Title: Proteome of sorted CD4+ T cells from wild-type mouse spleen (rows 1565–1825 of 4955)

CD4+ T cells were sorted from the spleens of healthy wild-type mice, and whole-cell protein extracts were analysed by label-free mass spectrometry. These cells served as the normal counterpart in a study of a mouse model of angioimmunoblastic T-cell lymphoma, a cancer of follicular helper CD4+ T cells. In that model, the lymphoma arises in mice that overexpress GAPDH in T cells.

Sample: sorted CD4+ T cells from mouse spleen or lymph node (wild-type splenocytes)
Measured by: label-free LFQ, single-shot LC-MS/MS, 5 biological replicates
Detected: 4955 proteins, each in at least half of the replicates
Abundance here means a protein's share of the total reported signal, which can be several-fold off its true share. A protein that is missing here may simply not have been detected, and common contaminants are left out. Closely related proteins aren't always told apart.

Protein VAC14 homolog (Vac14) [Q80WQ2]: 74 ppm; Persulfide dioxygenase ETHE1, mitochondrial (Ethe1) [Q9DCM0]: 74 ppm; Serine and arginine-rich splicing factor 11 (Srsf11) [Q3UIX4]: 74 ppm; Queuine tRNA-ribosyltransferase accessory subunit 2 (Qtrt2) [B8ZXI1]: 74 ppm; Parathymosin (Ptms) [Q9D0J8]: 74 ppm; Programmed cell death protein 5 (Pdcd5) [P56812]: 74 ppm; Farnesyl pyrophosphate synthase (Fdps) [Q920E5]: 74 ppm; Cleavage stimulation factor subunit 3 (Cstf3) [Q99LI7]: 74 ppm; Serine/threonine-protein phosphatase 5 (Ppp5c) [Q60676]: 74 ppm; Nucleolar protein 11 (Nol11) [Q8BJW5]: 74 ppm; Dedicator of cytokinesis protein 10 (Dock10) [Q8BZN6]: 73 ppm; Galectin-3 (Lgals3) [P16110]: 73 ppm; Anamorsin (Ciapin1) [Q8WTY4]: 73 ppm; RNA 2'-O-methyltransferase FBLL1 (Fbll1) [Q80WS3]: 73 ppm; Actin-binding protein WASF2 (Wasf2) [Q8BH43]: 73 ppm; T-cell surface glycoprotein CD3 gamma chain (Cd3g) [P11942]: 73 ppm; Protein phosphatase 1B (Ppm1b) [P36993]: 73 ppm; Porphobilinogen deaminase (Hmbs) [P22907]: 73 ppm; Adenosine deaminase (Ada) [P03958]: 73 ppm; Palmitoyl-protein thioesterase 1 (Ppt1) [O88531]: 73 ppm; NADH dehydrogenase [ubiquinone] 1 alpha subcomplex subunit 5 (Ndufa5) [Q9CPP6]: 73 ppm; Nuclear RNA export factor 1 (Nxf1) [Q99JX7]: 73 ppm; Zinc finger protein Helios (Ikzf2) [P81183]: 72 ppm; CDGSH iron-sulfur domain-containing protein 1 (Cisd1) [Q91WS0]: 72 ppm.
A-kinase anchor protein 13 (Akap13) [E9Q394]: 72 ppm; Enolase-phosphatase E1 (Enoph1) [Q8BGB7]: 72 ppm; H/ACA ribonucleoprotein complex subunit 2 (Nhp2) [Q9CRB2]: 72 ppm; E3 ubiquitin-protein ligase DTX3L (Dtx3l) [Q3UIR3]: 72 ppm; Signal transducer and activator of transcription 4 (Stat4) [P42228]: 72 ppm; BolA-like protein 2 (Bola2) [Q8BGS2]: 72 ppm; mRNA (2'-O-methyladenosine-N(6)-)-methyltransferase (Pcif1) [P59114]: 72 ppm; Wings apart-like protein homolog (Wapl) [Q65Z40]: 72 ppm; Microfibrillar-associated protein 1B (Mfap1b/Mfap1a) [C0HKD9]: 71 ppm; Lysosomal alpha-mannosidase (Man2b1) [O09159]: 71 ppm; T-cell surface glycoprotein CD3 zeta chain (Cd247) [P24161]: 71 ppm; ATPase inhibitor, mitochondrial (Atp5if1) [O35143]: 71 ppm; Complex I assembly factor ACAD9, mitochondrial (Acad9) [Q8JZN5]: 71 ppm; General transcription factor IIF subunit 1 (Gtf2f1) [Q3THK3]: 71 ppm; Exosome complex component CSL4 (Exosc1) [Q9DAA6]: 71 ppm; Fatty acid-binding protein 5 (Fabp5) [Q05816]: 71 ppm; NADH dehydrogenase [ubiquinone] flavoprotein 2, mitochondrial (Ndufv2) [Q9D6J6]: 71 ppm; Transmembrane emp24 domain-containing protein 7 (Tmed7) [E9Q7G1]: 71 ppm; Tetraspanin-14 (Tspan14) [Q8QZY6]: 71 ppm; Cathepsin S (Ctss) [O70370]: 71 ppm; DnaJ homolog subfamily C member 3 (Dnajc3) [Q91YW3]: 71 ppm; Cleavage and polyadenylation specificity factor subunit 7 (Cpsf7) [Q8BTV2]: 71 ppm; Glutathione S-transferase LANCL1 (Lancl1) [O89112]: 71 ppm; Transcription factor A, mitochondrial (Tfam) [P40630]: 71 ppm.
Gamma-soluble NSF attachment protein (Napg) [Q9CWZ7]: 71 ppm; Serine/threonine-protein kinase PRP4 homolog (Prp4k) [Q61136]: 71 ppm; Structural maintenance of chromosomes protein 4 (Smc4) [Q8CG47]: 70 ppm; Ubiquitin-fold modifier-conjugating enzyme 1 (Ufc1) [Q9CR09]: 70 ppm; Zinc finger CCHC domain-containing protein 8 (Zcchc8) [Q9CYA6]: 70 ppm; Coiled-coil-helix-coiled-coil-helix domain-containing protein 2 (Chchd2) [Q9D1L0]: 70 ppm; Protein unc-45 homolog A (Unc45a) [Q99KD5]: 70 ppm; Serine/arginine-rich splicing factor 9 (Srsf9) [Q9D0B0]: 70 ppm; Importin-9 (Ipo9) [Q91YE6]: 70 ppm; T-cell surface glycoprotein CD3 delta chain (Cd3d) [P04235]: 70 ppm; Mitochondrial peptide methionine sulfoxide reductase (Msra) [Q9D6Y7]: 70 ppm; FK506-binding protein 15 (Fkbp15) [Q6P9Q6]: 69 ppm; Immunity-related GTPase family M protein 1 (Irgm1) [Q60766]: 69 ppm; Unconventional myosin-XVIIIa (Myo18a) [Q9JMH9]: 69 ppm; LIM and senescent cell antigen-like-containing domain protein 1 (Lims1) [Q99JW4]: 69 ppm; Ragulator complex protein LAMTOR5 (Lamtor5) [Q9D1L9]: 69 ppm; Ras-related protein Rab-8B (Rab8b) [P61028]: 69 ppm; Cation-dependent mannose-6-phosphate receptor (M6pr) [P24668]: 69 ppm; mRNA turnover protein 4 homolog (Mrto4) [Q9D0I8]: 69 ppm; UDP-N-acetylhexosamine pyrophosphorylase-like protein 1 (Uap1l1) [Q3TW96]: 69 ppm; Protein NipSnap homolog 2 (Nipsnap2) [O55126]: 69 ppm; Protein BRICK1 (Brk1) [Q91VR8]: 69 ppm; Diablo IAP-binding mitochondrial protein (Diablo) [Q9JIQ3]: 69 ppm; Vesicular integral-membrane protein VIP36 (Lman2) [Q9DBH5]: 69 ppm.
Pre-mRNA-splicing factor SYF1 (Xab2) [Q9DCD2]: 69 ppm; RAS protein activator like-3 (Rasal3) [Q8C2K5]: 69 ppm; Phosphatidylinositol-3-phosphatase SAC1 (Sacm1l) [Q9EP69]: 69 ppm; Large ribosomal subunit protein eL42 (Rpl36a) [P83882]: 68 ppm; Nuclear respiratory factor 1 (Nrf1) [Q9WU00]: 68 ppm; Ras GTPase-activating protein 3 (Rasa3) [Q60790]: 68 ppm; Immunity-related GTPase family M protein 3 (Igtp) [Q9DCE9]: 68 ppm; Coatomer subunit gamma-2 (Copg2) [Q9QXK3]: 68 ppm; NPC intracellular cholesterol transporter 2 (Npc2) [Q9Z0J0]: 68 ppm; Histone deacetylase 2 (Hdac2) [P70288]: 68 ppm; Serine/threonine-protein phosphatase 2A 56 kDa regulatory subunit alpha isoform (Ppp2r5a) [Q6PD03]: 68 ppm; Serine/threonine-protein kinase VRK3 (Vrk3) [Q8K3G5]: 68 ppm; Mitochondrial proton/calcium exchanger protein (Letm1) [Q9Z2I0]: 68 ppm; ADP-ribosylation factor 4 (Arf4) [P61750]: 67 ppm; Galactose mutarotase (Galm) [Q8K157]: 67 ppm; Ras-related GTP-binding protein C (Rragc) [Q99K70]: 67 ppm; Microtubule-actin cross-linking factor 1, isoforms 1/2/3/4 (Macf1) [Q9QXZ0]: 67 ppm; RNA-binding protein 5 (Rbm5) [Q91YE7]: 67 ppm; U4/U6.U5 tri-snRNP-associated protein 1 (Sart1) [Q9Z315]: 67 ppm; Integrator complex subunit 4 (Ints4) [Q8CIM8]: 67 ppm; Phosphatidylinositol 4,5-bisphosphate 3-kinase catalytic subunit delta isoform (Pik3cd) [O35904]: 67 ppm; E3 ubiquitin-protein ligase CBL (Cbl) [P22682]: 67 ppm; DNA polymerase delta catalytic subunit (Pold1) [P52431]: 67 ppm; Peptidyl-prolyl cis-trans isomerase-like 4 (Ppil4) [Q9CXG3]: 67 ppm.
Polyadenylate-binding protein 2 (Pabpn1) [Q8CCS6]: 67 ppm; CD48 antigen (Cd48) [P18181]: 67 ppm; F-box-like/WD repeat-containing protein TBL1XR1 (Tbl1xr1) [Q8BHJ5]: 67 ppm; Exosome complex component MTR3 (Exosc6) [Q8BTW3]: 67 ppm; Selenocysteine-specific elongation factor (Eefsec) [Q9JHW4]: 66 ppm; Protein unc-13 homolog D (Unc13d) [B2RUP2]: 66 ppm; UPF0696 protein C11orf68 homolog (Bles03) [Q8VD62]: 66 ppm; Protein C-ets-1 (Ets1) [P27577]: 66 ppm; Mitochondrial import inner membrane translocase subunit Tim10 (Timm10) [P62073]: 66 ppm; Armadillo repeat-containing protein 8 (Armc8) [Q9DBR3]: 66 ppm; Sodium/potassium-transporting ATPase subunit beta-3 (Atp1b3) [P97370]: 66 ppm; BRISC and BRCA1-A complex member 2 (Babam2) [Q8K3W0]: 65 ppm; Heterogeneous nuclear ribonucleoprotein H3 (Hnrnph3) [D3Z3N4]: 65 ppm; Peptidylprolyl isomerase domain and WD repeat-containing protein 1 (Ppwd1) [Q8CEC6]: 65 ppm; Ubiquilin-2 (Ubqln2) [Q9QZM0]: 65 ppm; Uncharacterized protein FLJ45252 homolog (Q6PIU9): 65 ppm; Phosducin-like protein 3 (Pdcl3) [Q8BVF2]: 65 ppm; 5'-nucleotidase domain-containing protein 1 (Nt5dc1) [Q8C5P5]: 65 ppm; Tyrosine-protein kinase Fyn (Fyn) [P39688]: 65 ppm; Vesicle-associated membrane protein-associated protein A (Vapa) [Q9WV55]: 65 ppm; Nucleolar complex protein 4 homolog (Noc4l) [Q8BHY2]: 65 ppm; Signal peptidase complex subunit 2 (Spcs2) [Q9CYN2]: 65 ppm; Leucine-rich repeat and calponin homology domain-containing protein 4 (Lrch4) [Q921G6]: 64 ppm; Craniofacial development protein 1 (Cfdp1) [O88271]: 64 ppm.
UV excision repair protein RAD23 homolog A (Rad23a) [P54726]: 64 ppm; Tyrosine-protein phosphatase non-receptor type 18 (Ptpn18) [Q61152]: 64 ppm; Ras-related protein Rab-10 (Rab10) [P61027]: 64 ppm; U4/U6 small nuclear ribonucleoprotein Prp31 (Prpf31) [Q8CCF0]: 64 ppm; Cytochrome c oxidase subunit 6C (Cox6c) [Q9CPQ1]: 64 ppm; DNA polymerase delta subunit 2 (Pold2) [O35654]: 64 ppm; Cytochrome b-c1 complex subunit 6, mitochondrial (Uqcrh) [P99028]: 64 ppm; Ubiquitin carboxyl-terminal hydrolase CYLD (Cyld) [Q80TQ2]: 64 ppm; Retinoblastoma-binding protein 5 (Rbbp5) [Q8BX09]: 64 ppm; H/ACA ribonucleoprotein complex subunit 3 (Nop10) [Q9CQS2]: 64 ppm; Serine/threonine-protein phosphatase PGAM5, mitochondrial (Pgam5) [Q8BX10]: 64 ppm; Epidermal growth factor receptor substrate 15-like 1 (Eps15l1) [Q60902]: 64 ppm; Pre-mRNA-splicing factor 38B (Prpf38b) [Q80SY5]: 64 ppm; Transcription initiation factor IIB (Gtf2b) [P62915]: 64 ppm; RING-type E3 ubiquitin-protein ligase PPIL2 (Ppil2) [Q9D787]: 64 ppm; Transcription elongation factor SPT4-B (Supt4h1b/Supt4h1a) [Q9Z199]: 64 ppm; Scaffold protein ILK (Ilk) [O55222]: 64 ppm; Protein mono-ADP-ribosyltransferase PARP9 (Parp9) [Q8CAS9]: 64 ppm; Signal peptidase complex subunit 3 (Spcs3) [Q6ZWQ7]: 63 ppm; Periodic tryptophan protein 1 homolog (Pwp1) [Q99LL5]: 63 ppm; ATPase family AAA domain-containing protein 2 (Atad2) [Q8CDM1]: 63 ppm; Large ribosomal subunit protein eL38 (Rpl38) [Q9JJI8]: 63 ppm; Ubiquitin carboxyl-terminal hydrolase 39 (Usp39) [Q3TIX9]: 63 ppm; MMS19 nucleotide excision repair protein homolog (Mms19) [Q9D071]: 63 ppm.
Stomatin-like protein 2, mitochondrial (Stoml2) [Q99JB2]: 63 ppm; Double-strand break repair protein MRE11 (Mre11) [Q61216]: 63 ppm; Vigilin (Hdlbp) [Q8VDJ3]: 62 ppm; Signal recognition particle receptor subunit beta (Srprb) [P47758]: 62 ppm; Golgi resident protein GCP60 (Acbd3) [Q8BMP6]: 62 ppm; PHD finger protein 6 (Phf6) [Q9D4J7]: 62 ppm; NADH dehydrogenase [ubiquinone] 1 subunit C2 (Ndufc2) [Q9CQ54]: 62 ppm; DNA repair protein RAD50 (Rad50) [P70388]: 62 ppm; Tubulin-folding cofactor B (Tbcb) [Q9D1E6]: 62 ppm; CYFIP-related Rac1 interactor A (Cyria) [Q8BHZ0]: 62 ppm; Ig alpha chain C region (Igha) [P01878]: 62 ppm; Ubiquitin carboxyl-terminal hydrolase 24 (Usp24) [B1AY13]: 62 ppm; Apoptosis regulator BAX (Bax) [Q07813]: 61 ppm; Runt-related transcription factor 1 (Runx1) [Q03347]: 61 ppm; Oxysterol-binding protein 1 (Osbp) [Q3B7Z2]: 61 ppm; Inactive hydroxysteroid dehydrogenase-like protein 1 (Hsdl1) [Q8BTX9]: 61 ppm; Protein phosphatase 1F (Ppm1f) [Q8CGA0]: 61 ppm; Ras GTPase-activating protein-binding protein 2 (G3bp2) [P97379]: 61 ppm; Peptidyl-prolyl cis-trans isomerase FKBP2 (Fkbp2) [P45878]: 61 ppm; Dehydrogenase/reductase SDR family member 4 (Dhrs4) [Q99LB2]: 61 ppm; RNA-binding protein 15 (Rbm15) [Q0VBL3]: 61 ppm; Zinc finger C3HC-type protein 1 (Zc3hc1) [Q80YV2]: 61 ppm; Oxygen-dependent coproporphyrinogen-III oxidase, mitochondrial (Cpox) [P36552]: 61 ppm; Receptor-interacting serine/threonine-protein kinase 1 (Ripk1) [Q60855]: 61 ppm.
Pre-mRNA-splicing factor CWC22 homolog (Cwc22) [Q8C5N3]: 61 ppm; Ganglioside GM2 activator (Gm2a) [Q60648]: 61 ppm; AP-2 complex subunit mu (Ap2m1) [P84091]: 60 ppm; Cyclic AMP-responsive element-binding protein 1 (Creb1) [Q01147]: 60 ppm; Protein LZIC (Lzic) [Q8K3C3]: 60 ppm; Nucleoporin NUP188 (Nup188) [Q6ZQH8]: 60 ppm; Translation initiation factor eIF2B subunit beta (Eif2b2) [Q99LD9]: 60 ppm; Protein phosphatase methylesterase 1 (Ppme1) [Q8BVQ5]: 60 ppm; Ribosome maturation protein SBDS (Sbds) [P70122]: 60 ppm; DNA-directed RNA polymerase II subunit RPB11 (Polr2j) [O08740]: 60 ppm; Paired amphipathic helix protein Sin3a (Sin3a) [Q60520]: 60 ppm; Isocitrate dehydrogenase [NADP] cytoplasmic (Idh1) [O88844]: 60 ppm; Xaa-Pro dipeptidase (Pepd) [Q11136]: 60 ppm; Coiled-coil domain-containing protein 88B (Ccdc88b) [Q4QRL3]: 60 ppm; Activity-dependent neuroprotector homeobox protein (Adnp) [Q9Z103]: 60 ppm; RNA polymerase II subunit A C-terminal domain phosphatase (Ctdp1) [Q7TSG2]: 60 ppm; E3 ubiquitin-protein ligase RING2 (Rnf2) [Q9CQJ4]: 60 ppm; Protein polybromo-1 (Pbrm1) [Q8BSQ9]: 59 ppm; Translation initiation factor eIF2B subunit gamma (Eif2b3) [B1AUN2]: 59 ppm; Ubiquitin carboxyl-terminal hydrolase 15 (Usp15) [Q8R5H1]: 59 ppm; Neutrophilic granule protein (Ngp) [O08692]: 59 ppm; Scaffold attachment factor B2 (Safb2) [Q80YR5]: 59 ppm; Protein kinase C and casein kinase substrate in neurons protein 1 (Pacsin1) [Q61644]: 59 ppm; RNA-binding protein FXR1 (Fxr1) [Q61584]: 59 ppm.
aldose reductase (Akr1b10) [G5E895]: 59 ppm; Translocon-associated protein subunit delta (Ssr4) [Q62186]: 59 ppm; UBX domain-containing protein 7 (Ubxn7) [Q6P5G6]: 59 ppm; Crooked neck-like protein 1 (Crnkl1) [P63154]: 59 ppm; Glucose-induced degradation protein 8 homolog (Gid8) [Q9D7M1]: 58 ppm; Chloride intracellular channel protein 4 (Clic4) [Q9QYB1]: 58 ppm; Epb4.1l2 protein (Epb41l2) [Q80UE5]: 58 ppm; Atlastin-3 (Atl3) [Q91YH5]: 58 ppm; Ribosome biogenesis protein BRX1 homolog (Brix1) [Q9DCA5]: 58 ppm; NADH dehydrogenase [ubiquinone] iron-sulfur protein 4, mitochondrial (Ndufs4) [Q9CXZ1]: 58 ppm; Coiled-coil and C2 domain-containing protein 1B (Cc2d1b) [Q8BRN9]: 58 ppm; Ubiquitin-associated protein 2-like (Ubap2l) [Q80X50]: 58 ppm; Far upstream element (FUSE) binding protein 3 (Fubp3) [A2AJ72]: 58 ppm; Nucleolar protein 6 (Nol6) [Q8R5K4]: 58 ppm; Transmembrane emp24 domain-containing protein 5 (Tmed5) [Q9CXE7]: 58 ppm; Vesicle-associated membrane protein 8 (Vamp8) [O70404]: 58 ppm; Ribonuclease T2-B (Rnaset2b/Rnaset2a) [C0HKG6]: 58 ppm; Signal peptidase complex subunit 1 (Spcs1) [Q9D958]: 57 ppm; NAD(P) transhydrogenase, mitochondrial (Nnt) [Q61941]: 57 ppm; Ribonuclease P protein subunit p30 (Rpp30) [O88796]: 57 ppm; Probable rRNA-processing protein EBP2 (Ebna1bp2) [Q9D903]: 57 ppm; Cullin-3 (Cul3) [Q9JLV5]: 57 ppm; Mitotic spindle assembly checkpoint protein MAD2A (Mad2l1) [Q9Z1B5]: 57 ppm; Integrator complex subunit 13 (IntS13) [Q8QZV7]: 57 ppm.
Poly(A)-specific ribonuclease PARN (Parn) [Q8VDG3]: 57 ppm; Apoptotic protease-activating factor 1 (Apaf1) [O88879]: 57 ppm; Protein RRP5 homolog (Pdcd11) [Q6NS46]: 57 ppm; Ubiquitin carboxyl-terminal hydrolase 47 (Usp47) [Q8BY87]: 57 ppm; Damage-control phosphatase ARMT1 (Armt1) [A6H630]: 57 ppm; Neurabin-2 (Ppp1r9b) [Q6R891]: 57 ppm; Aldehyde dehydrogenase family 16 member A1 (Aldh16a1) [Q571I9]: 57 ppm; Nuclear factor of activated T-cells, cytoplasmic 1 (Nfatc1) [O88942]: 57 ppm; AP-1 complex subunit gamma-like 2 (Ap1g2) [O88512]: 57 ppm; Methylthioribulose-1-phosphate dehydratase (Apip) [Q9WVQ5]: 57 ppm; 3'(2'),5'-bisphosphate nucleotidase 1 (Bpnt1) [Q9Z0S1]: 56 ppm; Nischarin (Nisch) [Q80TM9]: 56 ppm; Serine/threonine-protein phosphatase 2A 56 kDa regulatory subunit (Ppp2r5d) [Q91V89]: 56 ppm; U3 small nucleolar RNA-associated protein 18 homolog (Utp18) [Q5SSI6]: 56 ppm; Transducin-like enhancer protein 3 (Tle3) [Q08122]: 56 ppm; Ribonuclease H2 subunit C (Rnaseh2c) [Q9CQ18]: 56 ppm; SEC24 homolog B, COPII coat complex component (Sec24b) [Q80ZX0]: 56 ppm; YTH domain-containing protein 1 (Ythdc1) [E9Q5K9]: 56 ppm; Beta-galactosidase (Glb1) [P23780]: 56 ppm; Astrocytic phosphoprotein PEA-15 (Pea15) [Q62048]: 56 ppm; Actin, beta (Actb) [E9Q5F4]: 56 ppm; 55 kDa erythrocyte membrane protein (Mpp1) [P70290]: 56 ppm; 17S U2 SnRNP complex component HTATSF1 (Htatsf1) [Q8BGC0]: 56 ppm; Myelin expression factor 2 (Myef2) [Q8C854]: 56 ppm.
Acyl-coenzyme A thioesterase 13 (Acot13) [Q9CQR4]: 56 ppm; ATPase GET3 (Get3) [O54984]: 56 ppm; tRNA (adenine(58)-N(1))-methyltransferase catalytic subunit TRMT61A (Trmt61a) [Q80XC2]: 56 ppm; Cytoplasmic dynein 1 intermediate chain 2 (Dync1i2) [O88487]: 56 ppm; Protein-arginine deiminase type-4 (Padi4) [Q9Z183]: 56 ppm; Striatin-3 (Strn3) [Q9ERG2]: 56 ppm; Prostaglandin reductase-3 (Ptgr3) [Q8BGC4]: 56 ppm; Low molecular weight phosphotyrosine protein phosphatase (Acp1) [Q9D358]: 56 ppm; Structural maintenance of chromosomes protein 2 (Smc2) [Q8CG48]: 55 ppm; Thioredoxin domain-containing protein 12 (Txndc12) [Q9CQU0]: 55 ppm; SWI/SNF-related matrix-associated actin-dependent regulator of chromatin subfamily B member 1 (Smarcb1) [Q9Z0H3]: 55 ppm; Prefoldin subunit 3 (Vbp1) [P61759]: 55 ppm; Protein MEMO1 (Memo1) [Q91VH6]: 55 ppm; Oligoribonuclease, mitochondrial (Rexo2) [Q9D8S4]: 55 ppm; NEDD8-activating enzyme E1 catalytic subunit (Uba3) [Q8C878]: 55 ppm; Gasdermin-D (Gsdmd) [Q9D8T2]: 55 ppm; Exosome complex exonuclease RRP42 (Exosc7) [Q9D0M0]: 55 ppm; Adapter Sh3bgrl (Sh3bgrl) [Q9JJU8]: 55 ppm; Serine/threonine-protein kinase N1 (Pkn1) [P70268]: 55 ppm; RNA polymerase-associated protein LEO1 (Leo1) [Q5XJE5]: 55 ppm; Rho GTPase-activating protein 15 (Arhgap15) [Q811M1]: 55 ppm.